RAB38 – Ras-related protein Rab-38, Homo sapiens

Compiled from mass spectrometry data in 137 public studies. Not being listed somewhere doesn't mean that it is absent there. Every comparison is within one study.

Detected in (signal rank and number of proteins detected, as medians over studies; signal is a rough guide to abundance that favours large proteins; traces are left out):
MNT-1 cells  no. 460 of 5800 (2 studies, 300 to 630)
UPMD2 cells  no. 480 of 3200 (1 study)
92-1 cells  no. 470 of 2900 (1 study)
MEL202 R625G-DEG cells  no. 780 of 7900 (1 study)
skin organoid epidermis  no. 950 of 7100 (1 study)
OMM2.5 cells  no. 670 of 3400 (1 study)
skin-derived mast cells  no. 890 of 4100 (1 study)
organotypic epidermis  no. 1400 of 6700 (1 study)
iris  no. 880 of 2800 (1 study)
retinal pigment epithelium  no. 1500 of 7100 (1 study)
UPMM2 cells  no. 1000 of 3000 (1 study)
451Lu cells  no. 1200 of 4000 (1 study)
UPMM3 cells  no. 1100 of 3200 (1 study)
platelets  no. 1200 of 3500 (5 studies, 910 to 1500)
blood platelets  no. 1000 of 2600 (2 studies, 950 to 1200)
SK-MEL-28 cells  no. 1900 of 7000 (2 studies, 1000 to 2700)
CD4+ T cells  no. 2000 of 7700 (1 study)
RCC4 cells  no. 1900 of 6300 (1 study)
skin  no. 1700 of 5000 (4 studies, 1100 to 3300)
H441 cells  no. 2200 of 7600 (3 studies, 1800 to 2900)
SCaBER cells  no. 1900 of 5400 (1 study)
epidermis  no. 1100 of 1900 (1 study)
N/TERT-1 keratinocytes  no. 2100 of 6900 (1 study)
Kasumi-1 cells  no. 1500 of 3000 (1 study)
SK-MEL-2 cells  no. 2300 of 6600 (1 study)
HBLAK cells  no. 1400 of 2400 (1 study)
bronchial epithelial cells  no. 2100 of 5500 (1 study)
OMM2.3 cells  no. 1700 of 3300 (1 study)
WM239A cells  no. 2500 of 7200 (1 study)
bronchial epithelial cells (Homo sapiens with Severe acute respiratory syndrome-related coronavirus)  no. 2200 of 5400 (1 study)
bronchial epithelial cells (Homo sapiens with Severe acute respiratory syndrome coronavirus 2)  no. 2300 of 5400 (1 study)
MCF10A cells  no. 2600 of 6800 (6 studies, 2000 to 4700)
leukemic stem/progenitor cells  no. 2900 of 7800 (1 study)
articular chondrocytes  no. 2800 of 7200 (1 study)
ChiPS4 cells  no. 2100 of 3900 (1 study)
adipose tissue mast cells  no. 1800 of 3000 (1 study)
PSN1 cells  no. 3200 of 8900 (1 study)
peripheral blood mononuclear cells  no. 2800 of 6600 (1 study)
HaCaT cells  no. 2600 of 5800 (5 studies, 270 to 3200)
limbal epithelial stem cells  no. 2200 of 4100 (1 study)
stratum corneum  no. 2100 of 3500 (1 study)
head and neck squamous cell carcinoma tumor  no. 3300 of 9200 (1 study)
SK-MEL-239 cells  no. 2400 of 4700 (1 study)
HBEC3-KT cells  no. 2400 of 4600 (1 study)
adrenal gland  no. 2800 of 6300 (3 studies, 2200 to 4200)
epidermis of skin equivalent  no. 2100 of 3700 (1 study)
skin mast cells  no. 1900 of 2900 (1 study)
melanoma  no. 3200 of 7300 (3 studies, 1400 to 4100)
keratinocytes  no. 2400 of 4100 (4 studies, 1800 to 3000)
CD8+ T cells  no. 2000 of 2900 (1 study)
mobilized peripheral blood CD34+ cells  no. 3400 of 8300 (1 study)
HaCaT cells (Homo sapiens with Human alphaherpesvirus 1)  no. 2900 of 5800 (1 study)
PEO1 cells  no. 3100 of 6300 (1 study)
MelJuSo cells  no. 3200 of 6700 (1 study)
urothelial tumoroids  no. 2400 of 3800 (1 study)
A375R cells  no. 3100 of 5600 (1 study)
iPSC-derived retinal pigment epithelium  no. 3600 of 7600 (1 study)
A431 cells  no. 3200 of 6200 (2 studies, 2600 to 3900)
CuFi-5 cells  no. 2500 of 3700 (1 study)
NCI-H292 cells  no. 3200 of 6000 (1 study)
HT-29 cells  no. 3600 of 7500 (1 study)
urothelial tumor cells  no. 2600 of 3700 (1 study)
OKF6/TERT1 cells  no. 2700 of 4100 (1 study)
K029A cells  no. 3500 of 6600 (1 study)
N/TERT keratinocytes  no. 2900 of 4700 (1 study)
heart left ventricle  no. 3300 of 5500 (1 study)
SU.86.86 cells  no. 4000 of 7900 (1 study)
MDA-MB-468 cells  no. 3400 of 5600 (1 study)
MEG-01 cells  no. 4100 of 7400 (1 study)
MDA-MB-231-LM2 cells  no. 3600 of 5600 (1 study)
HCCLM3 cells  no. 3800 of 5800 (1 study)
T-REx-293 cells  no. 4700 of 8900 (1 study)
T47D cells  no. 4000 of 6200 (2 studies, 3200 to 4700)
renal proximal tubular epithelial cells  no. 4100 of 6400 (1 study)
induced pluripotent stem cells  no. 4800 of 8700 (2 studies, 4300 to 5200)
renal proximal tubular epithelial cells (Homo sapiens with BK polyomavirus)  no. 4200 of 6400 (1 study)
RKO cells  no. 4500 of 7300 (1 study)
SET-2 cells  no. 4100 of 5900 (1 study)
HCT116 cells  no. 4600 of 7400 (7 studies, 4100 to 6000)
Calu-3 cells  no. 4600 of 7400 (1 study)
cultured breast cell line  no. 4600 of 6900 (1 study)
Calu-3 cells (Homo sapiens with Severe acute respiratory syndrome coronavirus 2)  no. 4800 of 7400 (1 study)
Huh7 cells  no. 4800 of 7200 (1 study)
A375 cells  no. 5200 of 8500 (2 studies, 4600 to 5800)
HEK293T cells  no. 4900 of 7400 (1 study)
SK-MEL-147 cells  no. 5200 of 8000 (1 study)
BLM cells  no. 5400 of 7700 (1 study)
HEK293 cells  no. 5800 of 8900 (3 studies, 5100 to 6100)
iPSC-derived macrophages  no. 6200 of 9100 (1 study)
NCI-H660 cells  no. 6300 of 9500 (1 study)
iPSC-derived cardiomyocytes  no. 7500 of 11000 (1 study)

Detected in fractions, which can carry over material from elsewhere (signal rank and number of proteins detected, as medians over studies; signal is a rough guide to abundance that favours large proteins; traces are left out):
metastatic melanoma tissue, extracellular vesicles  no. 440 of 6000 (1 study)
OVCAR-8 cells, cell surface  no. 290 of 1300 (1 study)

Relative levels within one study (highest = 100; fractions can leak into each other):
skin cancer cell lines 100, upper aerodigestive tract cancer cell lines 80, biliary tract cancer cell lines 35, esophagus cancer cell lines 28, down to liver cancer cell lines 6
SUM149PT cells 100, T47D cells 67, CAL-51 cells 62, MDA-MB-157 cells 38, down to MCF7 cells 20
MDA-MB-231 cells 100, MDA-MB-468 cells 58, HCC1937 cells 41, BT-549 cells 29, down to HCC1599 cells 21
EBV B lymphoblastoid cells cell surface 100
SK-MEL-1 cells 100, SH-4 cells 98, G-361 cells 85, SK-MEL-3 cells 83, down to RPMI-7951 cells 2
COG-LL-356h cells 100, CCRF-SB cells 92, TMD5 cells 81, LC4-1 cells 50, down to COG-LL-394h cells 4
SU.86.86 cells 100, KYSE-270 cells 29
PNT2 cells membranes 100
CAL-33 cells 100, HEK293T cells 26, SK-N-AS cells 19, Jurkat cells 14
SK-MEL-2 cells 100, A431 cells 33, SK-MEL-147 cells 14, BLM cells 13

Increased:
CR-1-31-B (10 nM, 36 h) vs DMSO [human A375 melanoma cells]: 2.8× (n=4)
BRAF-inhibitor-resistant A375R vs parental A375, both DMSO-treated [BRAF-inhibitor-resistant human A375R melanoma cells selected with PLX4032 vs human A375 melanoma cells]: 3× (n=4)
toxic epidermal necrolysis vs healthy skin [pan-cytokeratin-positive keratinocytes laser-microdissected from FFPE skin biopsies of people]: 1.7× (n=5)
neoplastic parenchyma vs histologically healthy acinar parenchyma [microdissected parenchymal regions of pancreas from pancreatic ductal adenocarcinoma patients]: 2.2× (n=9)
lesional vs non-lesional skin of psoriasis patients [laser-microdissected inner epidermis (excluding stratum corneum) of human skin biopsies]: 1.8× (n=8)
day 17 of differentiation vs day 0 [human induced pluripotent stem cells differentiated into keratinocytes in culture]: 2.2× (n=5)
passage 0 vs day 17 of differentiation [human induced pluripotent stem cells differentiated into keratinocytes in culture]: 2.7× (n=5)
day 3 of neuronal differentiation vs undifferentiated iPSCs [human KOLF2.1J iPSCs differentiated into neurons in culture]: 15× (n=5)
day 7 of neuronal differentiation vs undifferentiated iPSCs [human KOLF2.1J iPSCs differentiated into neurons in culture]: 4.1× (n=5)
day 10 of neuronal differentiation vs undifferentiated iPSCs [human KOLF2.1J iPSCs differentiated into neurons in culture]: 25× (n=5)
rosiglitazone vs DMSO (8 days) [in vitro differentiated human SGBS adipocytes]: 3.6× (n=3)
10 µM TBBPA vs DMSO (8 days) [in vitro differentiated human SGBS adipocytes]: 21× (n=4)
10 µM TBBPS vs DMSO (8 days) [in vitro differentiated human SGBS adipocytes]: 2.6× (n=4)
10 µM TCBPA vs DMSO (8 days) [in vitro differentiated human SGBS adipocytes]: 20× (n=4)
10 µM TCBPS vs DMSO (8 days) [in vitro differentiated human SGBS adipocytes]: 2.8× (n=4)
differentiation for 10 days vs undifferentiated, wild type [human SH-SY5Y neuroblastoma cells]: quantified only in WT differentiated 10 (n=3)

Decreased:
22Rv1 prostate cancer cells vs benign RWPE-1 cells, both in MEM [human 22Rv1 prostate cancer cells vs human RWPE-1 benign prostate epithelial cells]: quantified only in RWPE-1 MEM (n=3)
cortical organoids (IDMA medium) vs undifferentiated iPSCs [10-week cortical organoids differentiated from human induced pluripotent stem cells vs human induced pluripotent stem cells (UCLiOO017-A-1 line)]: quantified only in iPSC (n=3)
embryoid body differentiation vs undifferentiated stem cells [embryoid bodies differentiated from human HS980 embryonic stem cells vs human HS980 embryonic stem cells]: 1.7× (n=3)
gefitinib-resistant HCC827/GR vs parental HCC827 [human HCC827 lung adenocarcinoma cells]: 1.8× (n=3)
TGFB1 (10 ng/mL, 48 h) vs untreated [human HCCLM3 hepatocellular carcinoma cells]: 18× (n=3)
auxin-induced UPF1 depletion (18 h) vs DMSO [human HCT116 cells with auxin-inducible degron-tagged UPF1]: 1.6× (n=5)
auxin-induced UPF1 depletion (24 h) vs DMSO [human HCT116 cells with auxin-inducible degron-tagged UPF1]: 1.6× (n=4)
serum starvation (0.01% FBS, 1 day) vs complete medium [proliferative early-passage human IMR90 lung fibroblasts]: 2.2× (n=3)
day 7 of neuronal induction vs undifferentiated iPSCs [human iPSC-derived cells carrying doxycycline-inducible NGN2, cultured feeder-free]: quantified only in iPSC (n=3)
day 14 of neuronal induction vs undifferentiated iPSCs [human iPSC-derived cells carrying doxycycline-inducible NGN2, cultured feeder-free]: quantified only in iPSC (n=3)
day 14 of neuronal differentiation vs undifferentiated iPSCs [human KOLF2.1J iPSCs differentiated into neurons in culture]: quantified only in day 0 (n=5)
pitavastatin (24 h) vs DMSO [human K029A melanoma cells]: 1.3× (n=3)
chronic BRAF-inhibitor resistant vs parental, both DMSO-treated [human K029A melanoma cells]: 11× (n=3)
LNCaP prostate cancer cells vs benign RWPE-1 cells, both in MEM [human LNCaP prostate cancer cells vs human RWPE-1 benign prostate epithelial cells]: quantified only in RWPE-1 MEM (n=3)
large cell neuroendocrine carcinoma vs adenocarcinoma [early-stage non-small cell lung cancer tumours]: 1.6× (n=10)
TGF-β1 (10 days) vs untreated [human MCF10A cells]: 2× (n=2)
palbociclib (7 days) vs DMSO, in serum-containing medium [human MDA-MB-231 breast cancer cells]: 1.7× (n=2)
palbociclib (7 days) vs DMSO, serum-free medium for the last 24 h [human MDA-MB-231 breast cancer cells]: 1.6× (n=3)
IFN-γ (24 h) vs no IFN-γ, both with negative control siRNA [human NCI-H1944 lung adenocarcinoma cells]: 1.7× (n=3)
IFN-γ (48 h) vs no IFN-γ, both with negative control siRNA [human NCI-H1944 lung adenocarcinoma cells]: 1.4× (n=3)
PC3 prostate cancer cells vs benign RWPE-1 cells, both in MEM [human PC3 prostate cancer cells vs human RWPE-1 benign prostate epithelial cells]: quantified only in RWPE-1 MEM (n=3)
48 h after enzymatic dissociation vs undissociated monolayer [human induced pluripotent stem cell-derived retinal pigment epithelium monolayers]: 1.5× (n=3)

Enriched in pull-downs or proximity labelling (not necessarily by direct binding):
PSMA4-miniTurbo pull-down vs miniTurbo-only control pull-down, both untreated [streptavidin pull-downs of biotinylated proteins from human HEK293 (Flp-In T-REx) cells expressing PSMA4-miniTurbo vs streptavidin pull-downs of biotinylated proteins from human HEK293 (Flp-In T-REx) cells expressing miniTurbo alone]: 4.9× (n=4)

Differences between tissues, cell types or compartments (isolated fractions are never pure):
RS4;11 B-ALL cells vs EBV B lymphoblastoid cells [Homo sapiens cell surface]: quantified only in EBV B cells (n=3)